**Os12g0538900 Os12g0538900 protein, Oryza sativa [B9GDJ7]**

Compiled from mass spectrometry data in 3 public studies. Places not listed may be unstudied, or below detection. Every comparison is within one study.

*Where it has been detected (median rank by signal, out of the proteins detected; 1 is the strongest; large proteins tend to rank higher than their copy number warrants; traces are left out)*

  seed | rank 600 of 6000 (1 study)
  leaf | rank 1800 of 7700 (2 studies, 1400 to 2300)
  seedling | rank 2100 of 4200 (1 study)

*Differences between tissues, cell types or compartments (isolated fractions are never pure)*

  Oryza sativa | seed vs leaf | 3.2x higher (n=3)